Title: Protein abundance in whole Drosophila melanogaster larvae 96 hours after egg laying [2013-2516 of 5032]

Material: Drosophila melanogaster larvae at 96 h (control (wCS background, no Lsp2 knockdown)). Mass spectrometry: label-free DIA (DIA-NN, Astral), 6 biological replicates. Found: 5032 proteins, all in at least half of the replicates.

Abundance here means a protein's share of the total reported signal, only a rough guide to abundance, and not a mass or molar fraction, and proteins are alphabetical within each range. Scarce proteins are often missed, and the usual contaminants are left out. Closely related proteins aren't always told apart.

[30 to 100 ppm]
  13506, FI23916p1
  AAF47782, Uncharacterized protein, isoform E
  Abp1, Drebrin-like protein
  Acox57D-d, Acyl-coenzyme A oxidase
  Adgf-D, adenosine deaminase
  adp, Adipose protein
  AGO1, Argonaute-1, isoform A
  AGO2, Protein argonaute-2
  AIMP2, Probable aminoacyl tRNA synthase complex-interacting multifunctional protein 2
  Ak3, GTP:AMP phosphotransferase, mitochondrial
  Alas, 5-aminolevulinate synthase
  alc, Alicorn, isoform A
  Alg-2, Apoptosis-linked gene-2
  Alp7, Alkaline phosphatase
  alpha-Cat, Catenin alpha
  alpha-Est5, Alpha-Esterase-5, isoform B
  anon-WO0172774.138, GM09977p
  Aos1, SUMO-activating enzyme subunit 1
  ArfGAP3, ADP-ribosylation factor GTPase activating protein 3, isoform H
  arm, Armadillo segment polarity protein
  Arms, Ankyrin repeat-rich membrane spanning, isoform U
  AsnS, Asparagine synthetase [glutamine-hydrolyzing]
  Ass, Argininosuccinate synthase
  Atg2, Autophagy-related protein 2
  Atox1, Copper transport protein ATOX1
  Atx2, Ataxin-2 homolog
  bark, Protein bark beetle
  BcDNA:GH09358, Uncharacterized protein, isoform D
  BcDNA:RE44624, RE44624p
  BcDNA:RH09070, RH09070p
  BcDNA:RH42907, MIP21654p
  BckdhA, 2-oxoisovalerate dehydrogenase subunit alpha
  BEAF-32, Boundary element associated factor
  BEST:LD19244, Uncharacterized protein, isoform B
  beta-Man, beta-mannosidase
  BG:BACR44L22.6, Metalloendopeptidase
  BP1011, Seminal fluid protein
  brp, Bruchpilot, isoform J
  Brr2, U5 small nuclear ribonucleoprotein 200 kDa helicase
  BVRA, Trans-1,2-dihydrobenzene-1,2-diol dehydrogenase
  by, Blistery, isoform A
  ca, Claret, isoform A
  CAH2, Carbonic anhydrase 2, isoform A
  CAH3, Carbonic anhydrase 3, isoform A
  CalpA, Calpain-A
  CaMKI, Calcium/calmodulin dependent protein kinase I
  capu, Cappuccino, isoform E
  cbc, Protein CLP1 homolog
  Ccdc58, Protein MIX23
  Ccm3, Cerebral cavernous malformation 3
  Cdc42, Cdc42 homolog
  Cdc5, Cell division cycle 5, isoform A
  cert, Ceramide transfer protein
  CG10500, RE05944p
  cg12288, RRM domain-containing protein
  CG12375, Beta-lactamase-like protein 2 homolog
  cg1316, RE70333p
  CG13601, Putative OPA3-like protein CG13603
  CG13657, IP12282p
  CG14261, Uncharacterized protein, isoform G
  CG17202, c-Myc-binding protein homolog
  CG17633, Zinc carboxypeptidase A 1
  CG17636-RA, MIP19773p
  cg2736, GH15894p
  CG31367, Uncharacterized protein, isoform C
  CG32051, Uncharacterized protein, isoform O
  CG3884, RE21371p
  CG4364, Pescadillo homolog
  CG4953, Probable trafficking protein particle complex subunit 13 homolog
  CG5171-RC, Trehalose 6-phosphate phosphatase
  CG7477, RE59232p
  CG7611, WD repeat-containing protein 26 homolog
  CG8202, VPS35 endosomal protein sorting factor-like
  CG8446-RE, FI15274p1
  CG9132, NECAP-like protein CG9132
  CG9231, UPF0389 protein CG9231
  CG9286, Protein BCCIP homolog
  CG9393, Metaxin-1 homolog
  CG9588, 26S proteasome non-ATPase regulatory subunit 9
  Chd1, Chromodomain-helicase-DNA-binding protein 1
  Chro, Chromator, isoform A
  Cht10, Probable chitinase 10
  Cht2, Probable chitinase 2
  Cka, Connector of kinase to AP-1, isoform E
  CkIIbeta, Casein kinase II subunit beta
  Clbn, Ribosome quality control complex subunit NEMF homolog
  cmb, Combover, isoform A
  CNPYb, Canopy b
  Col4a1, Collagen alpha-1(IV) chain
  Cont, Contactin
  Coq7, 5-demethoxyubiquinone hydroxylase, mitochondrial
  Coq8, Coenzyme Q8
  CoRest, REST corepressor
  Cp190, Centrosome-associated zinc finger protein Cp190
  Cpsf6, Cleavage and polyadenylation specificity factor subunit 6
  Creld, RE58433p
  crn, Protein crooked neck
  CROT, Carnitine O-octanoyltransferase, isoform A
  Cse1, Exportin-2
  Csl4, Csl4
  CSN1b, COP9 signalosome complex subunit 1b
  CSN4, COP9 signalosome complex subunit 4
  CSN6, COP9 signalosome complex subunit 6
  CT7856, RE68558p
  Cul2, Cullin 2, isoform A
  Cul3, Cullin 3, isoform F
  CYC4, RING-type E3 ubiquitin transferase
  Cyp28d2, Probable cytochrome P450 28d2
  Cyp310a1, Probable cytochrome P450 310a1
  cyp33, Peptidyl-prolyl cis-trans isomerase E
  Cyp4d2, Cytochrome P450 4d2
  Daao1, RE49860p
  Daao2, D-amino acid oxidase 2, isoform B
  dally, Division abnormally delayed protein
  dan, Protein distal antenna
  Dbp80, DEAD-box helicase Dbp80
  Ddx1, ATP-dependent RNA helicase Ddx1
  Dera, deoxyribose-phosphate aldolase
  dia, Protein diaphanous
  Dis3l2, Dis3 like 3'-5' exoribonuclease 2, isoform C
  Dmel\CG10321, Uncharacterized protein, isoform B
  Dmel\CG10343, GM16226p
  Dmel\CG10513, GH13495p
  Dmel\CG10562, GH10454p
  Dmel\CG10616, Uncharacterized protein, isoform B
  Dmel\CG10804, Transporter
  Dmel\CG11123, RH42110p
  Dmel\CG11131, RE03780p
  Dmel\CG11309, LD40450p
  Dmel\CG11396, RE19263p
  Dmel\CG11414, RING-type E3 ubiquitin transferase
  Dmel\CG1142, RE53401p
  Dmel\CG11857, Uncharacterized protein, isoform C
  Dmel\CG11892, GH09761p
  Dmel\CG12237, LP01149p
  Dmel\CG1227, non-specific serine/threonine protein kinase
  Dmel\CG12279, Sulfurtransferase
  Dmel\CG12301, LD31322p
  Dmel\CG12746, RE23632p
  Dmel\CG12773, Solute carrier family 12 member 8
  Dmel\CG12811, IP06524p
  Dmel\CG12935, LD08826p
  Dmel\CG12945, Uncharacterized protein, isoform C
  Dmel\CG1309, GH07444p
  Dmel\CG13850, GH07286p
  Dmel\CG1407, Palmitoyltransferase
  Dmel\CG14434, CG14434-PA
  Dmel\CG14483, GEO10187p1
  Dmel\CG14641, Pre-mRNA-splicing factor RBM22
  Dmel\CG15019, GEO12024p1
  Dmel\CG15343, pyridoxal 5'-phosphate synthase
  Dmel\CG15717, CG15717-PA
  Dmel\CG15908, Synaptic plasticity regulator PANTS
  Dmel\CG16749, RE08710p
  Dmel\CG16986, GEO12033p1
  Dmel\CG17127, Uncharacterized protein, isoform A
  Dmel\CG17211, VWFC domain-containing protein
  Dmel\CG17219, protein-histidine N-methyltransferase
  Dmel\CG17738, GEO07177p1
  Dmel\CG1774, GH08048p
  Dmel\CG1824, Mitochondrial potassium channel ATP-binding subunit
  Dmel\CG2681, RING-type E3 ubiquitin transferase
  Dmel\CG2794, Carbohydrate kinase PfkB domain-containing protein
  Dmel\CG30197, GEO08105p1
  Dmel\CG3040, GM01152p
  Dmel\CG3061, RH07106p
  Dmel\CG31637, LD35051p
  Dmel\CG32241, Uncharacterized protein
  Dmel\CG3246, FI04421p
  Dmel\CG32483, Retinoid-inducible serine carboxypeptidase
  Dmel\CG3270, FAD-dependent oxidoreductase domain-containing protein 1
  Dmel\CG33995, GEO13330p1
  Dmel\CG34150, Complex III assembly factor LYRM7
  Dmel\CG34325, MIP06432p1
  Dmel\CG3706, EG:BACR7A4.20 protein
  Dmel\CG3860, Oxysterol-binding protein
  Dmel\CG4301, Phospholipid-transporting ATPase
  Dmel\CG4586, Acyl-coenzyme A oxidase
  Dmel\CG4829, Uncharacterized protein, isoform E
  Dmel\CG4830, Luciferin 4-monooxygenase
  Dmel\CG4842, Fat body protein 2
  Dmel\CG4849, 116 kDa U5 small nuclear ribonucleoprotein component
  Dmel\CG4984, FI05907p1
  Dmel\CG5080, LD34147p
  Dmel\CG5084, Uncharacterized protein, isoform A
  Dmel\CG5254, Mitochondrial 2-oxodicarboxylate carrier
  Dmel\CG5323, GEO08987p1
  Dmel\CG5608, Protein VAC14 homolog
  Dmel\CG5783, GH05617p
  Dmel\CG5886, GH01188p
  Dmel\CG5973, HL01515p
  Dmel\CG6231, FI18650p1
  Dmel\CG6299, RH52220p
  Dmel\CG6398, LD36024p
  Dmel\CG6607, AT25567p
  Dmel\CG7071, RE40914p
  Dmel\CG7582, lysoplasmalogenase
  Dmel\CG7646, Uncharacterized protein, isoform A
  Dmel\CG7702, LP06937p
  Dmel\CG7737, Uncharacterized protein, isoform B
  Dmel\CG7806, LD42916p
  Dmel\CG7900, Amidase domain-containing protein
  Dmel\CG8028, Uncharacterized protein, isoform C
  Dmel\CG8560, GH20109p
  Dmel\CG8613, RE10908p
  Dmel\CG9175, FI09914p
  Dmel\CG9257, Malectin domain-containing protein
  Dmel\CG9300, LD21924p
  Dmel\CG9330, ATP-binding cassette sub-family F member 3
  Dmel\CG9451, GH28721p
  Dmel\CG9581, GH19483p
  Dmel\CG9702, Uncharacterized protein, isoform C
  Dmel\CG9752, Queuosine 5'-phosphate N-glycosylase/hydrolase
  Dmel\CG9784, Uncharacterized protein, isoform C
  Dmel\CG9917, FI17510p1
  Dm_3R:88623, FI16806p1
  Drat, CG1600-PA
  Dredd, Caspase-8
  Dref, DNA replication-related element factor, isoform A
  dSpb1, Putative rRNA methyltransferase
  Dtd, D-aminoacyl-tRNA deacylase
  Dysb, Dysbindin protein homolog
  east, EG:133E12.4 protein
  ebi, F-box-like/WD repeat-containing protein ebi
  ecd, Protein ecdysoneless
  EG:63B12.11, GEO02601p1
  eIF4E1, Eukaryotic translation initiation factor 4E1
  eIF5B, Eukaryotic translation initiation factor 5B
  emp, Epithelial membrane protein, isoform E
  EndoGI, Endonuclease G inhibitor, isoform A
  endos, Endosulfine, isoform A
  Esyt2, Extended synaptotagmin-like protein 2, isoform D
  Etl1, SWI/SNF-related matrix-associated actin-dependent regulator of chromatin subfamily A containing DEAD/H box 1 homolog
  Fak, Focal adhesion kinase, isoform D
  Fam114A, FI01459p
  fand, Pre-mRNA-splicing factor syf1 homolog
  FBgn0053978, Uncharacterized protein, isoform C
  Fbl6, F-box and leucine-rich repeat protein 6, isoform A
  fh, Frataxin homolog, mitochondrial
  Fmo-1, Flavin-containing monooxygenase
  Fmo-2, Flavin-containing monooxygenase
  fmt, Fiery mountain, isoform B
  FOHSDR, GH01837p
  Fpgs1, Folylpolyglutamate synthase
  Frq1, Frequenin-1
  fws, Conserved oligomeric Golgi complex subunit 5
  galla-1, MIP18 family protein galla-1
  GAPcenA, GTPase activating protein and centrosome-associated, isoform B
  GckIII, non-specific serine/threonine protein kinase
  Gclc, Glutamate--cysteine ligase
  gek, Serine/threonine-protein kinase Genghis Khan
  Gga, Golgi-localized, gamma-adaptin ear containing, ARF binding protein
  GILT1, GILT-like protein 1
  Gint3, GDI interacting protein 3, isoform B
  gish, non-specific serine/threonine protein kinase
  Gk1, glycerol kinase
  Gk2, glycerol kinase
  Gld, Glucose dehydrogenase [FAD, quinone]
  Gmd, GDP-mannose 4,6 dehydratase
  Gmer, Probable GDP-L-fucose synthase
  Gnpat, Dihydroxyacetone phosphate acyltransferase
  Golgin245, Golgin-245
  Gp210, Nuclear pore membrane glycoprotein 210
  GramD1B, GRAM domain containing 1B, isoform E
  gro, Protein groucho
  GstO3, Glutathione S transferase O3
  Gyf, GIGYF family protein Gyf
  Hat1, Histone acetyltransferase type B catalytic subunit
  hay, General transcription and DNA repair factor IIH helicase/translocase subunit XPB
  HBS1, Protein HBS1
  Hcf, Host cell factor
  Hem, Membrane-associated protein Hem
  HemK1, peptide chain release factor N(5)-glutamine methyltransferase
  Herc4, HECT and RLD domain containing E3 ubiquitin ligase 4, isoform C
  Hgd, Homogentisate 1,2-dioxygenase
  Hil, Hillarin
  hiro, Retinoid-inducible serine carboxypeptidase
  Hmgcr, 3-hydroxy-3-methylglutaryl-coenzyme A reductase
  Ho, Heme oxygenase
  hob, Protein hobbit
  Hou, Houki
  how, Protein held out wings
  Hrb87F, Heterogeneous nuclear ribonucleoprotein 87F
  Hrs, Hepatocyte growth factor-regulated tyrosine kinase substrate
  Hydr1, Alpha/beta hydrolase 1, isoform A
  ImpL2, Neural/ectodermal development factor IMP-L2
  indra, Zinc finger protein indra
  IntS11, Integrator complex subunit 11
  Irk1, Inwardly rectifying potassium channel 1, isoform F
  JhI-26, Juvenile hormone-inducible protein 26
  Jupiter, Microtubule-associated protein Jupiter
  Kdm5, Lysine-specific demethylase 5
  Klp10A, Kinesin-like protein Klp10A
  l(1)10Bb, Protein BUD31 homolog
  l(1)G0004, RNA-binding protein pno1
  l(1)G0020, RNA cytidine acetyltransferase
  l(2)k14505, Lethal (2) k14505, isoform A
  l(3)neo43, Cytochrome c oxidase assembly protein COX16 homolog, mitochondrial
  lark, RNA-binding protein lark
  ldd, Lipid droplet defective, isoform E
  lectin-22C, Lectin-22C
  lic, mitogen-activated protein kinase kinase
  Liprin-alpha, Liprin-alpha, isoform E
  Lipt1, LD05679p
  LKRSDH, Lysine ketoglutarate reductase/saccharopine dehydrogenase, isoform A
  LManII, Alpha-mannosidase
  LPCAT, Lysophosphatidylcholine acyltransferase
  Lpin, phosphatidate phosphatase
  lqf, Liquid facets, isoform F
  ltl, FI03225p
  Mal-A3, Maltase A3
  MAP1B, Methionine aminopeptidase
  Map60, LD02709p
  mbo, Nuclear pore complex protein Nup88
  MCU, Calcium uniporter protein, mitochondrial
  mdcds_8484, Serine/threonine-protein kinase 11-interacting protein
  Med, Mothers against decapentaplegic homolog
  metro, Menage a trois, isoform C
  mew, Integrin alpha-PS1
  mge, Mitochondrial import receptor subunit TOM22 homolog
  MRG15, NuA4 complex subunit EAF3 homolog
  mRNA-cap, mRNA-capping enzyme
  mRpL10, Large ribosomal subunit protein uL10m
  mRpL13, Large ribosomal subunit protein uL13m
  mRpL19, Large ribosomal subunit protein bL19m
  mRpL28, Large ribosomal subunit protein bL28m
  mRpL38, Large ribosomal subunit protein mL38
  mRpL44, Large ribosomal subunit protein mL44
  mRpL47, Large ribosomal subunit protein uL29m
  mRpL49, Large ribosomal subunit protein mL49
  mRpS34, Mitochondrial ribosomal protein S34
  mRpS6, Small ribosomal subunit protein bS6m
  MSBP, LD12946p
  msps, Mini spindles, isoform E
  MsrA, Peptide methionine sulfoxide reductase
  mthl3, Probable G-protein coupled receptor Mth-like 3
  mtm, Phosphatidylinositol-3,5-bisphosphate 3-phosphatase
  mTor, Serine/threonine-protein kinase mTor
  mtSSB, Single-stranded DNA-binding protein, mitochondrial
  Nadsyn, Glutamine-dependent NAD(+) synthetase
  nahoda, GH04942p
  NAT1, Eukaryotic translation initiation factor 4 gamma 2
  Naxe, NAD(P)H-hydrate epimerase
  ND-51L1, NADH dehydrogenase [ubiquinone] flavoprotein 1, mitochondrial
  ND-B14, NADH dehydrogenase [ubiquinone] 1 alpha subcomplex subunit 6
  neat, LD38576p
  Neb-cGP, ATP synthase membrane subunit K, mitochondrial
  nec, GH10112p
  Nedd4, E3 ubiquitin-protein ligase Nedd-4
  Nep2, Neprilysin-2
  Nep6, FI12805p
  Nepl15, FI07649p
  Nepl3, LD31822p
  nesd, Protein nessun dorma
  NimB2, HL01444p
  Nmdmc, Bifunctional methylenetetrahydrofolate dehydrogenase/cyclohydrolase, mitochondrial
  nocte, No circadian temperature entrainment, isoform D
  nop5, Nucleolar protein 58
  Npc1a, Niemann-Pick type C-1a, isoform A
  Nph, GEO09167p1
  nrm, Neuromusculin, isoform E
  nrv2, Sodium/potassium-transporting ATPase subunit beta-2
  Nubp1, Cytosolic Fe-S cluster assembly factor Nubp1 homolog
  Nup50, Nuclear pore complex protein Nup50
  Nup98-96, Nuclear pore complex protein Nup98-Nup96
  nw, Narrow, isoform E
  Obp56e, Odorant-binding protein 56e, isoform B
  opm, Opossum, isoform A
  or, Adaptor protein complex AP-3 small chain sigma3
  Or43b, Odorant receptor 43b
  Orp8, Oxysterol-binding protein
  pain, Transient receptor potential cation channel protein painless
  Pcyt1, choline-phosphate cytidylyltransferase
  Pex11ab, Peroxin 11
  Pgant1, Polypeptide N-acetylgalactosaminyltransferase 1
  PGRP-SC2, Peptidoglycan-recognition protein SC2
  PheRS-m, Probable phenylalanine--tRNA ligase, mitochondrial
  Phm, Peptidylglycine alpha-hydroxylating monooxygenase
  Piezo, Piezo-type mechanosensitive ion channel component
  PIG-T, Phosphatidylinositol glycan anchor biosynthesis class T
  PIP4K, Phosphatidylinositol 5-phosphate 4-kinase, isoform A
  pit, Probable ATP-dependent RNA helicase pitchoune
  Pitslre, Serine/threonine-protein kinase PITSLRE
  Plap, Phospholipase A2 activator protein, isoform A
  PlexA, Plexin A, isoform A
  Pmi, Transmembrane protein 11 homolog, mitochondrial
  Pmm2, Phosphomannomutase
  pod1, Coronin
  Polr2A, DNA-directed RNA polymerase II subunit RPB1
  Polr3A, DNA-directed RNA polymerase subunit
  prel, Protein preli-like
  Prp8, Pre-mRNA processing factor 8
  ptch, 28S rRNA (uridine-N(3))-methyltransferase
  Ptp61F, Tyrosine-protein phosphatase non-receptor type 61F
  Pur-alpha, Purine-rich binding protein-alpha, isoform G
  Pvr, PDGF- and VEGF-receptor related, isoform J
  Pxn, Peroxidasin
  Pym, Partner of Y14 and mago
  Pyroxd1, Pyridine nucleotide-disulfide oxidoreductase domain-containing protein 1
  Q9VKZ7_DROME, Nicalin
  qsm, GH08941p
  Rab32, Rab32, isoform B
  rdgBbeta, Cytoplasmic phosphatidylinositol transfer protein 1
  Rexo5, LD29573p
  rg, Rugose, isoform Q
  RhoGAP15B, Rho GTPase activating protein at 15B, isoform B
  RhoGAP68F, Rho GTPase activating protein at 68F, isoform F
  RhoGAP92B, Rho GTPase-activating protein 92B
  RhoGAPp190, Rho GTPase activating protein p190, isoform E
  Rme-8, Receptor mediated endocytosis 8, isoform B
  Rnp4F, RNA-binding protein 4F
  RnrL, Ribonucleoside-diphosphate reductase large subunit
  RpL32, Large ribosomal subunit protein eL32
  RpL35, 60S ribosomal protein L35
  Rs1, RNA helicase
  scaf, Inactive serine protease scarface
  Sccpdh1, AT14148p
  Sec13, Protein SEC13 homolog
  SelT, Thioredoxin reductase-like selenoprotein T homolog CG3887
  Septin2, Septin-2
  Setd3, Actin-histidine N-methyltransferase
  Sf3a1, Splicing factor 3A subunit 1
  Sgf29, SAGA-associated factor 29kDa
  Sgt1, CG9617 protein
  Skel, Protein Skeletor, isoforms D/E
  Slik, Sterile20-like kinase, isoform F
  sm, Smooth, isoform U
  SmB, Small nuclear ribonucleoprotein-associated protein B
  SMC2, Structural maintenance of chromosomes protein
  smid, Smallminded protein
  Smvt, FI02923p
  Snap24, Synaptosomal-associated protein
  Snap29, LD03592p
  sni, LD36273p
  snu, Snustorr, isoform D
  Snx27, LD13361p
  Snx6, Sorting nexin 6, isoform B
  spen, Protein split ends
  Spn, Spinophilin, isoform B
  Spn55B, SD11922p
  Spt-I, Serine palmitoyltransferase 1
  Spt5, Transcription elongation factor SPT5
  Sptr, Sepiapterin reductase
  Sqor, Sulfide:quinone oxidoreductase, mitochondrial
  Srp54, LD29830p
  Srr, L-serine deaminase
  ssp7, GEO09608p1
  stck, LIM domain-containing protein
  Stt3A, Dolichyl-diphosphooligosaccharide--protein glycosyltransferase subunit STT3A
  stv, Starvin, isoform E
  stw, HL05804p
  Surf6, Surfeit locus protein 6 homolog
  sxc, protein O-GlcNAc transferase
  Synj, phosphoinositide 5-phosphatase
  Syx5, Syntaxin-5
  Taf5, Transcription initiation factor TFIID subunit 5
  Tep3, TEP1-F
  tex, FI07663p
  TfIIFalpha, General transcription factor IIF subunit 1
  TfIIFbeta, General transcription factor IIF subunit 2
  TfIIS, Transcription elongation factor S-II
  Tim10, Mitochondrial import inner membrane translocase subunit Tim10
  Timm29, RE03721p
  Timmdc1, Complex I assembly factor TIMMDC1, mitochondrial
  Tmem208, Transmembrane protein 208
  Tmf, FI19713p1
  tn, GH06739p
  Tom20, LD34461p
  Torsin, Torsin-like protein
  TpnC47D, Troponin C, isoform 2
  Trmt112, Multifunctional methyltransferase subunit TRM112-like protein
  Trs31, Trafficking protein particle complex subunit 5
  Tsp42Ed, Tetraspanin
  Tsp42Ef, Tetraspanin
  Tspo, GH02075p
  Ttd14, TRPL translocation defect protein 14
  TTLL12, LD38689p
  twin, poly(A)-specific ribonuclease
  UBL3, LD03728p
  Uck, uridine/cytidine kinase
  Ude, Uracil-DNA degrading factor, isoform B
  Ugt37A3, UDP-glycosyltransferase family 37 member A3
  unc-104, Kinesin-like protein unc-104
  Urod, Uroporphyrinogen decarboxylase
  Vajk3, HL02234p
  veil, 5'-nucleotidase
  velo, LD13895p
  Veneno, Tudor domain-containing protein 1
  VGlut2, Sialin
  Vha100-4, V-type proton ATPase subunit a
  Vha68-1, V-type proton ATPase catalytic subunit A isoform 1
  vlc, LD44824p
  Vps15, non-specific serine/threonine protein kinase
  Vps24, Charged multivesicular body protein 3
  Vps37B, LD45836p
  waw, Translation factor waclaw, mitochondrial
  wbl, Protein windbeutel
  Wdr37, WD repeat-containing protein 37
  woc, Without children, isoform E
  wuho, tRNA (guanine-N(7)-)-methyltransferase non-catalytic subunit wuho
  Yp3, Vitellogenin-3
  Yqy, SD10554p
  ytr, U4/U6.U5 small nuclear ribonucleoprotein 27 kDa protein
  zetaTry, Trypsin zeta